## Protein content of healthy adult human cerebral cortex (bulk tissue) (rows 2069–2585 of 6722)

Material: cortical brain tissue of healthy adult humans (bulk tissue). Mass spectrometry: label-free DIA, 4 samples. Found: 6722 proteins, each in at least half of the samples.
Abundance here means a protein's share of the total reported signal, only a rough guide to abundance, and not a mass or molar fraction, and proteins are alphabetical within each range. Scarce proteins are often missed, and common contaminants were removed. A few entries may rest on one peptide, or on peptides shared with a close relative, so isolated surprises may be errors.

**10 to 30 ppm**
A1BG
ABCA8
ABCB9
ABCE1
ABHD10
ACACA
ACBD5
ACE
ACSBG1
ACSL4
ACYP1
ADCYAP1R1
ADISSP
AGO1
AGPS
AIMP2
AKAP5
AKR1C3
AKT3
ALDH1B1
AMPD3
ANKMY2
AP3B1
APLP2
APOB
ARF6
ARFIP2
ARG1
ARHGEF2
ARHGEF6
ARIH1
ARPC5
ARPC5L
ARPP19
ASAP1
ASMTL
ASPH
ASTN1
ASTN2
ATL2
ATL3
ATOX1
ATP5MK
ATP5PB
AUH
AVL9
AZGP1
B2M
BABAM1
BCAS3
BDH2
BMPR2
BNIP3L
BPHL
BTN2A1
BUB3
C1QB
C2CD2L
C2CD5
C4B
CA5B
CAB39
CACNA2D2
CACNA2D3
CACNG3
CACNG8
CADPS2
CALB1
CAMK2G
CAMKK1
CAMKV
CARM1
CARMIL1
CBARP
CBX3
CC2D1A
CCDC22
CCDC47
CD151
CD58
CDIPT
CELF2
CEP41
CEPT1
CHPF2
CIAPIN1
CLCN3
CLINT1
CNBP
CNOT1
CNTNAP5
COL18A1
COPG1
COPS3
COPS4
COPS7A
COPS8
COX7A2
CPNE2
CPNE8
CRACDL
CREB1
CREG1
CRTC1
CSNK1G3
CTNND1
CTPS1
CTPS2
CTSZ
CUL2
DAAM2
DBI
DDR1
DDX5
DEK
DGLUCY
DHRS4
DHTKD1
DIRAS1
DMXL1
DNAJA4
DNAJC7
DNAJC8
DOCK1
DTNA
EARS2
ECPAS
EFEMP1
EFTUD2
EIF1B/EIF1
EIF3G
EIF3I
EIF4G2
EIF4G3
EIF5B
EIF6
EMC7
EML1
EML2
ENAH
ENSA
ENTPD3
ERAP1
ERGIC1
EXOC3
EXOC5
EXOC6B
EXOC8
FAF1
FAHD1
FAM131B
FAU
FBXO3
FCHO1
FDPS
FLNC
FMN2
FMR1
FN1
FNTA
FNTB
FRRS1L
FUCA1
FUT8
GAB1
GALK1
GBA2
GC
GCA
GFER
GGA1
GGT1
GGT5
GIPC1
GLRX
GNA11
GNAI3
GOLGA7
GORASP2
GSTM2
GTF3C4
GUCY1A1
GUCY1A2
GUK1
HACD3
HCFC1
HECTD3
HECTD4
HERC4
HEXA
HIP1R
HIPK2
HLA-C
HLCS
HM13
HMGCS1
HMOX2
HNMT
HNRNPAB
HNRNPF
HNRNPH2
HPCA
HSD17B8
HSPA13
HSPA1L
HSPB8
HTRA1
HYI
IDE
IGHG4
IGKV3-7/IGKV3D-7/IGKV3-15
IGKV3D-11/IGKV3-11
IGLON5
IPO7
IQGAP1
IQSEC1
ISCA2
ISOC1
ITGA7
ITGB8
KATNB1
KCNA3
KCNMA1
KIAA1549L
KIAA1671
KIF21A
L2HGDH
LARS2
LCP1
LEMD2
LGI4
LIMS1
LRIG1
LRPAP1
LSM4
LYZ
MAGI1
MAN2C1
MAP2K6
MAP7
MARK1
MBLAC1
MCCC1
MCTS1
MCU
MEAK7
METTL26
MFSD6
MICAL3
MLEC
MOB1B/MOB1A
MOGS
MON2
MOSPD2
MPDZ
MRPL9
MRPS34
MT2A
MTM1
MTMR1
MTOR
MTPN
MTSS2
MVB12B
MYH14
MYL6
MYO1E
NAGA
NAPEPLD
NAPRT
NASP
NDUFA2
NDUFAF2
NDUFAF7
NDUFB7
NELL2
NENF
NISCH
NLGN3
NOLC1
NOSTRIN
NOVA1
NOVA2
NT5E
NUCB2
NUDT14
NUMB
NUTF2
OCRL
OLFM3
OTUD7B
PAM
PANX1
PARVA
PC
PCLO
PCNP
PCNT
PCSK1N
PDE1A
PDE1B
PDPK1
PDPR
PEX14
PEX5L
PGK2
PHF5A
PIGS
PIGT
PIK3C3
PIP5K1C
PLAA
PLCL2
PLSCR4
PLXNA2
PLXNB3
PMPCA
PMPCB
PNPT1
PODXL
POMGNT2
PPFIA3
PPIH
PPIL3
PPM1E
PPP1R11
PPP1R12A
PPP1R14A
PPP2R5B
PRAF2
PREB
PRELP
PRKCD
PRPSAP2
PRR36
PRRT3
PRUNE2
PRXL2B
PSMB4
PSMC5
PSMD6
PTBP1
PTGFRN
PTK2
PTPRB
PTPRE
PTPRF
PTPRG
PXK
RAB12
RAB23
RAB3GAP1
RAB8B
RABGAP1
RABGEF1
RABGGTA
RAE1
RANBP3
RANGAP1
RASA1
RBBP9
RBM8A
RBP1
RDH13
RDH14
REEP1
REPS1
REPS2
RGS6
RHEB
RIC8A
RNF185
RNMT
RO60
ROGDI
RP2
RPL18A
RPL29
RPL36
RPLP2
RPN2
RPS12
RPS21
RPS28
RTN4IP1
S100A1
S100A11
SAE1
SAFB
SAP18
SART3
SCAMP3
SCD5
SCFD1
SCRN2
SCYL1
SEC13
SEC61A1
SEC63
SERPINB1
SERPINF1
SF1
SF3A2
SH3BGRL3
SHFL
SLC13A5
SLC17A6
SLC22A17
SLC22A23
SLC27A1
SLC27A4
SLC39A10
SLC6A12
SLC6A7
SLC7A14
SLC9A1
SLIRP
SMAP
SMC3
SMPD1
SMS
SMU1
SNRNP200
SNRPA
SNRPD3
SNX27
SNX5
SOD3
SORL1
SPIN1
SPON1
SPRYD7
SRCIN1
SRP54
SRP68
SRRT
SRSF4
SRSF9
STAMBP
STAMBPL1
STK39
STMN3
STOML2
STT3A
STT3B
STX4
SULT4A1
SUPT16H
SVOP
SYNGAP1
SYNJ2BP
SYT3
SYVN1
TACO1
TAF15
TBCC
TCEAL6
THOP1
THRAP3
THUMPD1
TIGAR
TMED10
TMED2
TMEM106B
TMEM132A
TMEM231
TMEM245
TMEM87A
TMEM9B
TMOD1
TOMM40L
TOP1
TOP2B
TPM3
TRAPPC4
TRIM9
TSG101
TSNAX
TTYH2
TUBG1
TXNDC12
UAP1L1
UBA5
UBE2E2
UBE2I
UBE3A
UBE4A
UBFD1
UBLCP1
UBXN1
UBXN4
UCHL5
UGDH
UPF1
UQCRQ
USP12
USP15
VPS4A
VPS4B
VPS50
VPS52
VWF
WASHC2A
WASHC3
WDFY1
WDR13
WDR26
WDR45B
WDR47
WDR77
WFS1
WIPF3
XPO1
YKT6
ZFR
ZFYVE21
ZNRF2